**fliW Flagellar assembly factor FliW in Bacillus subtilis [P96503]**

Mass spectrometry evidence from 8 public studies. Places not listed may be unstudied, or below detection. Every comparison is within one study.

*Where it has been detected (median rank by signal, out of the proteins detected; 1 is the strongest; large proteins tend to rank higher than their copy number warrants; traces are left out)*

cultured cells [no. 850 of 1700 (4 studies, 720 to 930)]
spores and germinating cells [no. 860 of 1500 (1 study)]
spores [no. 1100 of 1800 (1 study)]
pellicle biofilm [no. 1500 of 2500 (1 study)]

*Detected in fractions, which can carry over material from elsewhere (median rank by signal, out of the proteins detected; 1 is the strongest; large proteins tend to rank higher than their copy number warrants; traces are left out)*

cultured cells, soluble fraction [no. 440 of 1700 (1 study)]

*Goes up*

Bacillus subtilis cultures grown in LB medium at 37 °C | 60 min at 54 °C vs before heat shock, wild type | quantified only in WT 60 min (n=3)
Bacillus subtilis cultures grown in LB medium at 37 °C | ymcA deletion vs wild type, before heat shock | quantified only in ymcA 0 min (n=3)

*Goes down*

pellicle biofilm of Bacillus subtilis NCIB 3610 | 32 h vs 8 h of biofilm growth | 1.7× (n=3)